**Homo sapiens LUZP1 (Leucine zipper protein 1) (entries 1 to 274 of 822)**

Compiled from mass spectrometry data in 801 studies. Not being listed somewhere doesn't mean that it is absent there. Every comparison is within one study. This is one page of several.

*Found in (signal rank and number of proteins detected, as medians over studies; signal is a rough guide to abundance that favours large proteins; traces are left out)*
• embryoid bodies  rank 140 of 7200 (1 study)
• urothelial cells (Homo sapiens with BK polyomavirus)  rank 200 of 7500 (1 study)
• urothelial cells  rank 200 of 7500 (1 study)
• PANC-1 and stellate cell co-culture  rank 150 of 2200 (1 study)
• 1BR3-hTERT cells  rank 340 of 7400 (1 study)
• MRC-5 cells (Homo sapiens with Simian adenovirus Y25 with Severe acute respiratory syndrome coronavirus 2)  rank 320 of 5900 (1 study)
• lung microvascular endothelial cells  rank 310 of 4600 (1 study)
• MEL202 R625G-DEG cells  rank 450 of 7900 (1 study)
• 1321N1 cells  rank 540 of 11000 (1 study)
• HFFF-TERT fibroblasts (Homo sapiens with Human betaherpesvirus 5)  rank 490 of 7000 (2 studies, 440 to 540)
• fibroblasts (Homo sapiens with Murine respirovirus)  rank 510 of 7300 (1 study)
• endothelial cells  rank 430 of 4300 (1 study)
• HFFF2 cells (Homo sapiens with Human betaherpesvirus 5)  rank 550 of 6800 (1 study)
• bronchial epithelial cells (Homo sapiens with Severe acute respiratory syndrome coronavirus 2)  rank 490 of 5400 (1 study)
• TIG-3 cells  rank 550 of 6700 (1 study)
• N/TERT-1 keratinocytes  rank 560 of 6900 (1 study)
• giant cell tumor of bone cells  rank 580 of 7000 (1 study)
• astrocytes (Homo sapiens with Severe acute respiratory syndrome coronavirus 2)  rank 520 of 5600 (1 study)
• kidney tubular epithelial cells  rank 680 of 9200 (1 study)
• OKF6/TERT1 cells  rank 460 of 4100 (1 study)
• bronchial epithelial cells (Homo sapiens with Severe acute respiratory syndrome-related coronavirus)  rank 540 of 5400 (1 study)
• LM2 cells  rank 640 of 7400 (1 study)
• astrocytes (Homo sapiens with Human immunodeficiency virus 1 with Severe acute respiratory syndrome coronavirus 2)  rank 570 of 5600 (1 study)
• KBM-7 cells  rank 670 of 7500 (1 study)
• luminal progenitor cells  rank 590 of 5800 (1 study)
• SaOS-2 cells  rank 580 of 5400 (2 studies, 500 to 660)
• Hs 578T cells  rank 590 of 5600 (2 studies, 310 to 880)
• SCC13 cells  rank 550 of 4400 (1 study)
• renal proximal tubular epithelial cells  rank 740 of 7500 (1 study)
• trophectoderm-like cells  rank 800 of 8600 (1 study)
• mesenchymal stem cells  rank 680 of 6300 (3 studies, 680 to 1000)
• renal proximal tubular epithelial cells (Homo sapiens with BK polyomavirus)  rank 750 of 7500 (1 study)
• hESC-derived organoids  rank 740 of 7200 (1 study)
• SK-MEL-28 cells  rank 930 of 11000 (1 study)
• HFFF2 cells  rank 740 of 6700 (1 study)
• fibroblasts (Homo sapiens with Human betaherpesvirus 5)  rank 750 of 6900 (1 study)
• MD55A3 cells  rank 800 of 7700 (1 study)
• osteosarcoma cells  rank 770 of 7100 (1 study)
• pleura  rank 690 of 5500 (1 study)
• colon goblet cells  rank 770 of 6800 (1 study)
• HaCaT cells (Homo sapiens with Human alphaherpesvirus 1)  rank 710 of 5800 (1 study)
• hTERT RPE-1 cells  rank 800 of 7100 (3 studies, 600 to 2100)
• pancreatic stellate cells  rank 310 of 1000 (1 study)
• fibroblasts (Homo sapiens with human cytomegalovirus)  rank 810 of 6600 (1 study)
• BJ-5ta cells  rank 800 of 6400 (1 study)
• mesangial cells  rank 840 of 6800 (1 study)
• KYSE-270 cells  rank 950 of 8300 (1 study)
• HFE145 cells  rank 510 of 2400 (1 study)
• HLE-B3 cells  rank 720 of 4600 (1 study)
• BT-20 cells  rank 970 of 8100 (1 study)
• SNU-423 cells  rank 890 of 6600 (1 study)
• osteoblasts  rank 920 of 7100 (1 study)
• NALM-6 cells  rank 1000 of 8100 (1 study)
• pericytes (Homo sapiens with Severe acute respiratory syndrome coronavirus 2)  rank 900 of 6500 (1 study)
• BT-549 cells  rank 950 of 7000 (3 studies, 410 to 1700)
• HFFF-TERT fibroblasts  rank 940 of 6900 (2 studies, 240 to 1600)
• HFFF-TERT fibroblasts (Homo sapiens with Vaccinia virus)  rank 950 of 6900 (2 studies, 240 to 1700)
• iPSC-derived astrocytes (Homo sapiens with JC polyomavirus)  rank 1000 of 7600 (1 study)
• SU.86.86 cells  rank 1000 of 7900 (1 study)
• colon organoids  rank 1000 of 7500 (1 study)
• cultured breast cell line  rank 970 of 6900 (1 study)
• AGS cells  rank 860 of 5300 (3 studies, 800 to 2900)
• ARPE-19 cells  rank 970 of 6600 (2 studies, 540 to 1400)
• NCI-H1568 cells  rank 1000 of 7200 (1 study)
• transplanted colon organoids  rank 830 of 4700 (1 study)
• ovarian clear cell carcinoma cells  rank 970 of 6100 (1 study)
• pericytes (Homo sapiens with Human immunodeficiency virus 1 with Severe acute respiratory syndrome coronavirus 2)  rank 1000 of 6500 (1 study)
• dermal lymphatic endothelial cells  rank 860 of 4600 (1 study)
• Hep3B2.1-7 cells  rank 1000 of 6600 (1 study)
• MDA-MB-468 cells  rank 1000 of 6200 (4 studies, 940 to 2500)
• bronchial epithelial cells  rank 780 of 3600 (2 studies, 510 to 1000)
• HT-1080 cells  rank 1000 of 6200 (4 studies, 760 to 2300)
• NCI-H292 cells  rank 1000 of 6000 (1 study)
• valve interstitial cells  rank 1100 of 7600 (1 study)
• MRC-5 cells  rank 900 of 4700 (2 studies, 350 to 1500)
• SKOV3-IP1 cells  rank 1000 of 6300 (1 study)
• AC16 cells (Homo sapiens with Severe acute respiratory syndrome coronavirus 2)  rank 890 of 4400 (1 study)
• SiHa cells  rank 510 of 1400 (1 study)
• BxPC-3 cells  rank 780 of 3300 (3 studies, 780 to 910)
• podocytes  rank 740 of 2900 (1 study)
• motor cortex  rank 760 of 3000 (1 study)
• brain microvascular endothelial cells  rank 970 of 4900 (5 studies, 700 to 1500)
• embryonic stem cells  rank 1200 of 7100 (6 studies, 660 to 3000)
• SNU-C5 cells (Homo sapiens with Escherichia coli)  rank 1300 of 9100 (1 study)
• SW1990 cells  rank 1200 of 7000 (1 study)
• liver sinusoidal endothelial cells  rank 1200 of 6800 (1 study)
• trophectoderm stem cells  rank 790 of 3000 (1 study)
• HCA2 fibroblasts  rank 640 of 2000 (1 study)
• foreskin fibroblasts  rank 1000 of 4900 (2 studies, 340 to 1700)
• SNU-C5 cells  rank 1300 of 8000 (1 study)
• LS180 cells  rank 1600 of 11000 (1 study)
• HBEC3-KT cells  rank 1000 of 4600 (1 study)
• RC-K8 cells  rank 1400 of 7800 (1 study)
• hepatic stellate cells  rank 1200 of 6400 (1 study)
• Flp-In T-REx 293 cells  rank 1400 of 8300 (1 study)
• A549 cells (Homo sapiens with Severe acute respiratory syndrome coronavirus 2)  rank 1200 of 6000 (2 studies, 930 to 1500)
• GAMG cells  rank 1300 of 7000 (2 studies, 1300 to 1400)
• dermal microvascular endothelial cells  rank 1300 of 6700 (2 studies, 590 to 2000)
• prefrontal cortex  rank 1500 of 8500 (1 study)
• A549-hACE2 cells (Homo sapiens with Severe acute respiratory syndrome coronavirus 2)  rank 1300 of 6700 (1 study)
• OECM-1 cells  rank 1300 of 6700 (1 study)
• HPDE cells  rank 820 of 2500 (1 study)
• HUVEC  rank 1300 of 6300 (6 studies, 670 to 2600)
• BeWo b30 cells  rank 1000 of 4000 (1 study)
• Huh7 cells (Homo sapiens with Severe acute respiratory syndrome coronavirus 2)  rank 1300 of 5900 (2 studies, 820 to 1700)
• A549-hACE2 cells  rank 1400 of 6700 (1 study)
• LPS141 cells  rank 1400 of 6600 (1 study)
• EA.hy926 cells  rank 1500 of 7900 (2 studies, 1200 to 1900)
• tumor  rank 1400 of 6200 (1 study)
• SUM159PT cells  rank 1300 of 5600 (6 studies, 690 to 2600)
• cancer cell lines  rank 1500 of 6900 (2 studies, 930 to 2000)
• pericytes  rank 1400 of 6500 (1 study)
• C-28/I2 cells  rank 1100 of 3800 (1 study)
• Huh7 cells (Homo sapiens with MERS coronavirus)  rank 1500 of 6900 (1 study)
• HFF-1 cells (Homo sapiens with Human betaherpesvirus 5)  rank 1300 of 5100 (1 study)
• HK-2 cells (Homo sapiens with Severe acute respiratory syndrome coronavirus 2)  rank 1200 of 4300 (1 study)
• ERα-CALUX cells  rank 1200 of 4700 (1 study)
• A549 cells (Homo sapiens with Simian adenovirus Y25 with Severe acute respiratory syndrome coronavirus 2)  rank 1400 of 6400 (1 study)
• cancer-associated fibroblasts  rank 1500 of 6700 (2 studies, 620 to 2300)
• SCaBER cells  rank 1300 of 5400 (1 study)
• induced pluripotent stem cells  rank 1600 of 7200 (19 studies, middle half 1100 to 2200)
• soleus muscle  rank 1400 of 5800 (1 study)
• synovial fibroblasts  rank 1200 of 4100 (2 studies, 550 to 1800)
• Huh7 cells (Homo sapiens with SARS coronavirus)  rank 1500 of 6500 (1 study)
• RPTEC/TERT1 cells  rank 1100 of 3300 (2 studies, 950 to 1200)
• iPSC-derived myoblasts  rank 1400 of 5700 (1 study)
• A549 cells (Homo sapiens with Human adenovirus C serotype 5)  rank 1400 of 5600 (1 study)
• HUVEC-CS cells  rank 1400 of 5900 (1 study)
• N/TERT keratinocytes  rank 1300 of 4700 (1 study)
• astrocytes  rank 1300 of 4800 (2 studies, 360 to 2300)
• OVCAR-8 cells  rank 1500 of 6300 (2 studies, 440 to 2600)
• coronary artery endothelial cells  rank 1200 of 3900 (4 studies, 540 to 1500)
• RKO cells  rank 1400 of 5600 (8 studies, middle half 1100 to 1800)
• SK-OV-3 cells  rank 1300 of 4400 (4 studies, 670 to 2000)
• Ewing sarcoma cells  rank 1700 of 7300 (1 study)
• lentoid bodies  rank 1800 of 8700 (1 study)
• umbilical vein endothelial cells  rank 1500 of 5600 (4 studies, 350 to 3200)
• ileum  rank 1200 of 3500 (1 study)
• 293T cells  rank 1700 of 7600 (1 study)
• SCC61 cells  rank 1100 of 3300 (1 study)
• induced hepatocytes  rank 1500 of 5900 (1 study)
• A549 cells (Homo sapiens with Influenza B virus)  rank 1500 of 5300 (1 study)
• KM12L4a cells  rank 1500 of 5600 (1 study)
• 293T cells (Homo sapiens with Severe acute respiratory syndrome coronavirus 2)  rank 1700 of 7600 (1 study)
• myoblasts (Homo sapiens with Zika virus)  rank 1100 of 3300 (1 study)
• CD34+ hematopoietic stem/progenitor cells  rank 1700 of 7000 (1 study)
• iPSC-derived neurons  rank 1700 of 6900 (3 studies, 1500 to 4300)
• pancreatic tumor  rank 1800 of 8200 (2 studies, 1300 to 2400)
• AML cells  rank 1600 of 6200 (2 studies, 1400 to 1800)
• cholangiocytes  rank 1800 of 7500 (1 study)
• JJN-3 cells  rank 1900 of 8400 (1 study)
• 451Lu cells  rank 1300 of 4000 (1 study)
• intestine  rank 960 of 2200 (1 study)
• kidney endothelial cells  rank 1900 of 8500 (1 study)
• myoblasts  rank 1200 of 3400 (1 study)
• endothelial colony forming cells  rank 1900 of 8300 (1 study)
• RPE1 cells  rank 1400 of 4600 (3 studies, 1200 to 2600)
• HaCaT cells  rank 1600 of 5800 (5 studies, 740 to 3700)
• RCC4 cells  rank 1700 of 6300 (1 study)
• WI-38 cells  rank 1000 of 2500 (1 study)
• iPSC-derived astrocytes  rank 1700 of 6900 (3 studies, 1600 to 2600)
• keratinocytes  rank 1400 of 4200 (4 studies, 1100 to 1500)
• LM3 cells  rank 1500 of 5300 (1 study)
• lung endothelial cells  rank 1900 of 8500 (1 study)
• KGN cells  rank 1300 of 4100 (3 studies, 1200 to 1900)
• SEM cells  rank 1900 of 8100 (1 study)
• aortic endothelial cells  rank 1700 of 6100 (2 studies, 1200 to 2200)
• A-498 cells  rank 1600 of 5300 (2 studies, 970 to 2100)
• cervical squamous cell carcinoma cells  rank 1700 of 6300 (1 study)
• skeletal muscle fibers  rank 1100 of 2400 (1 study)
• bone marrow mesenchymal stem cells  rank 1600 of 5500 (2 studies, 770 to 2400)
• brain endothelial cells  rank 2000 of 8500 (1 study)
• T24 cells  rank 1400 of 4400 (4 studies, 410 to 2100)
• tumor pericytes  rank 1600 of 5600 (1 study)
• fibroblasts  rank 1800 of 6800 (5 studies, 530 to 3100)
• SK-N-SH cells (Homo sapiens with Severe acute respiratory syndrome coronavirus 2)  rank 1500 of 4600 (1 study)
• A549 cells  rank 1800 of 6500 (22 studies, middle half 1200 to 2800)
• blood outgrowth endothelial cells  rank 2000 of 8300 (1 study)
• U1 cells (Homo sapiens with Human immunodeficiency virus 1)  rank 1800 of 6400 (1 study)
• HFFF-TERT fibroblasts (Homo sapiens with human cytomegalovirus)  rank 1700 of 5800 (1 study)
• GP2d cells  rank 1700 of 6200 (1 study)
• kidney tubulointerstitium  rank 1800 of 6800 (1 study)
• NCI-H838 cells  rank 1300 of 3100 (1 study)
• hCMEC/D3 cells  rank 1700 of 5500 (2 studies, 1400 to 1900)
• U2OS cells  rank 1700 of 5900 (16 studies, middle half 1400 to 2300)
• SCC-25 cells  rank 1300 of 3300 (1 study)
• liver endothelial cells  rank 2100 of 8400 (1 study)
• UT-7 cells  rank 1700 of 5900 (1 study)
• colorectal cancer organoids  rank 1800 of 6200 (3 studies, 1700 to 3000)
• iPS cells  rank 1400 of 3800 (4 studies, 1300 to 2300)
• cardiac endothelial cells  rank 2100 of 8400 (1 study)
• internal thoracic artery endothelial cells  rank 1300 of 3000 (1 study)
• LS174T cells  rank 1800 of 6000 (1 study)
• pancreatic islets  rank 1600 of 4700 (1 study)
• glioblastoma stem cells  rank 1300 of 3400 (1 study)
• HMC3 cells  rank 2100 of 8100 (2 studies, 2000 to 2100)
• HEL92.1.7 cells  rank 1800 of 5800 (1 study)
• SNU-387 cells  rank 1800 of 6300 (2 studies, 1600 to 2100)
• ABC-1 cells  rank 1300 of 3300 (1 study)
• dermal fibroblasts  rank 1800 of 5700 (8 studies, middle half 1300 to 2100)
• HCCLM3 cells  rank 1800 of 5800 (1 study)
• SQ20B cells  rank 1300 of 3200 (1 study)
• A549 cells (Homo sapiens with Influenza A virus)  rank 2000 of 7100 (4 studies, 1100 to 3800)
• ChiPS4 cells  rank 1500 of 3900 (1 study)
• meibomian gland carcinoma cells  rank 1400 of 3800 (1 study)
• DKFZ-BT66 cells  rank 1800 of 5700 (1 study)
• HPAC cells  rank 1500 of 4300 (2 studies, 1500 to 1600)
• aortic smooth muscle cells  rank 1700 of 5300 (1 study)
• ECRF24 cells  rank 1400 of 3300 (1 study)
• H9 embryonic stem cells  rank 1600 of 4600 (1 study)
• HPNE cells  rank 1700 of 4900 (1 study)
• Tig120 fibroblasts  rank 1400 of 3500 (1 study)
• DKFZ-BT40 cells  rank 1800 of 5600 (1 study)
• EBC-1 cells  rank 1700 of 5000 (2 studies, 1100 to 2300)
• dental pulp stem cells  rank 1600 of 4400 (1 study)
• jejunal enterocytes  rank 1900 of 6200 (1 study)
• Calu-3 cells (Homo sapiens with Severe acute respiratory syndrome coronavirus 2)  rank 2100 of 7400 (3 studies, 1900 to 2200)
• BLM cells  rank 2200 of 7700 (1 study)
• bone marrow mesenchymal stromal cells  rank 1700 of 4800 (2 studies, 1400 to 2100)
• trophoblast stem cells  rank 1800 of 5200 (2 studies, 830 to 2700)
• U937 cells  rank 1900 of 5800 (5 studies, 1300 to 2200)
• Calu-3 cells  rank 2100 of 7400 (2 studies, 2100 to 2200)
• Ishikawa cells  rank 2000 of 6800 (1 study)
• PANC-1 cells  rank 2000 of 6600 (5 studies, 160 to 3300)
• MCF10A cells  rank 2100 of 6800 (6 studies, 1200 to 3300)
• PSN1 cells  rank 2400 of 8900 (1 study)
• KG-1a cells  rank 1900 of 6000 (1 study)
• iPSC-derived microglia  rank 2000 of 6500 (1 study)
• bladder cancer cell lines  rank 1800 of 4900 (1 study)
• JHOC-5 cells  rank 2100 of 6900 (2 studies, 2000 to 2200)
• skin-derived mast cells  rank 1600 of 4100 (1 study)
• WPMY-1 cells  rank 1400 of 3100 (1 study)
• K029A cells  rank 2100 of 6600 (1 study)
• AC16 cells  rank 2100 of 6500 (2 studies, 2000 to 2200)
• MDA-MB-231 cells  rank 1800 of 4900 (31 studies, middle half 1100 to 2300)
• glioblastoma cells  rank 2200 of 7200 (3 studies, 910 to 2800)
• DU145 cells  rank 2000 of 6200 (2 studies, 1900 to 2200)
• SKM-1 cells  rank 2000 of 6000 (1 study)
• Hs 766T cells  rank 1300 of 2400 (2 studies, 1200 to 1400)
• SiHa cells (Homo sapiens with Human papillomavirus type 16)  rank 1600 of 3900 (1 study)
• JSQ-3 cells  rank 1500 of 3300 (1 study)
• pancreatic neuroendocrine neoplasm  rank 2200 of 7000 (1 study)
• NCI-H1650 cells  rank 1500 of 3300 (1 study)
• NCI-H929 cells  rank 2400 of 8500 (1 study)
• A375 cells  rank 2100 of 6000 (12 studies, middle half 1100 to 2900)
• A431 cells  rank 2400 of 8000 (2 studies, 2100 to 2700)
• placenta barrier model  rank 2300 of 7000 (1 study)
• cultured cancer cells  rank 2500 of 8300 (1 study)
• skin fibroblasts  rank 1800 of 4400 (7 studies, 420 to 3900)
• glioma stem cells  rank 2300 of 7000 (3 studies, 1800 to 3300)
• kidney tubules  rank 1900 of 5000 (1 study)
• KM12 cells  rank 2000 of 5500 (2 studies, 1600 to 2400)
• WM239A cells  rank 2300 of 7200 (1 study)
• coronary artery smooth muscle cells  rank 1600 of 3600 (2 studies, 1500 to 1800)
• stem cell-derived cerebral organoids  rank 2000 of 5600 (1 study)
• CHME3 cells  rank 1700 of 3800 (1 study)
• adrenal gland  rank 2300 of 6900 (2 studies, 1000 to 3500)
• colorectal adenoma  rank 2200 of 6300 (2 studies, 1100 to 3200)
• MCF7 cells  rank 2200 of 6500 (12 studies, middle half 1800 to 3700)
• H226 cells  rank 1600 of 3100 (1 study)
• gastric cancer cell lines  rank 2400 of 7500 (1 study)
• HT-29 cells  rank 2400 of 7500 (5 studies, 260 to 3900)
• THP-1 macrophages (Homo sapiens with Vaccinia virus)  rank 2400 of 7200 (1 study)
• iPSC-derived cardiac cells  rank 2300 of 6800 (1 study)
• ME-1 cells  rank 2100 of 5800 (1 study)
• 786-O cells  rank 1300 of 2200 (1 study)
• T-REx-293 cells  rank 2400 of 7100 (2 studies, 2100 to 2700)
• UM-UC-3 cells  rank 1800 of 4100 (2 studies, 1600 to 2000)
• Purkinje cells  rank 1700 of 3400 (1 study)
• 22Rv1 cells  rank 2200 of 6000 (5 studies, 1600 to 3300)
• A1847 cells  rank 1900 of 4400 (1 study)
• EGI-1 cells  rank 2200 of 5800 (1 study)
• CuFi-5 cells  rank 1700 of 3700 (1 study)
• H4 cells  rank 2100 of 5100 (1 study)